Chlamydomonas reinhardtii CHLRE_06g281800v5 – Uncharacterized protein

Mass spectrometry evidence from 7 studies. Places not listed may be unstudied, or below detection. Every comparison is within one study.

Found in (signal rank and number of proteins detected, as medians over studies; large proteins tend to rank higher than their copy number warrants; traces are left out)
* cultured cells | #2000 of 4400 (6 studies, 430 to 2100)

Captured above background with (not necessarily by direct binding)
* uL5c-HA pull-down vs untagged control, both at 25 °C [anti-HA pull-downs of plastid ribosomes (uL5c-HA) from Chlamydomonas reinhardtii CC-1690 cells vs anti-HA pull-downs from Chlamydomonas reinhardtii CC-1690 cells without HA-tagged protein]: quantified only in L5-HA 25C (n=3)
* uL5c-HA pull-down vs untagged control, both after 15 min at 40 °C [anti-HA pull-downs of plastid ribosomes (uL5c-HA) from Chlamydomonas reinhardtii CC-1690 cells vs anti-HA pull-downs from Chlamydomonas reinhardtii CC-1690 cells without HA-tagged protein]: 4.2-fold (n=3)